== CREB3 Cyclic AMP-responsive element-binding protein 3 in Homo sapiens [O43889] ==

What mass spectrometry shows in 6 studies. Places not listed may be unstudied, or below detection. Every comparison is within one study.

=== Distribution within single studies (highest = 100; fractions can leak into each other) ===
• HCC2157 cells 100, BT-549 cells 71, HCC1937 cells 67, MDA-MB-468 cells 60, down to HCC1599 cells 45

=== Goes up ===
• cultured human cells | FBL knockdown vs scrambled control, 96 h | 1.4x (n=3)
• human HMC3 microglial cells | narciclasine (24 h) vs DMSO | 2x (n=3)
• human HMC3 microglial cells | Torin2 (24 h) vs DMSO | 1.9x (n=3)
• human IMR90 lung fibroblasts | 8 uM Bortezomib (4 h) vs untreated, proliferative cells | 6.2x (n=4)
• human IMR90 lung fibroblasts | 8 uM Bortezomib (4 h) vs untreated, senescent cells | 5.9x (n=4)
• human SW1222 colorectal cancer cells | hypoxia vs normoxia, both at pH 6.4 | 3.9x (n=3)
• human SW1222 colorectal cancer cells | acidic pH 6.4 vs pH 7.4, both in hypoxia | 3.4x (n=3)

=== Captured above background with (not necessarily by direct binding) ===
• streptavidin pull-downs of biotinylated proteins from human RKO cells expressing TurboID-TRIM52 vs streptavidin pull-downs of biotinylated proteins from human RKO cells expressing TurboID-EGFP | TurboID-TRIM52 pull-down vs TurboID-EGFP pull-down, both with epoxomicin | 3.1x (n=3)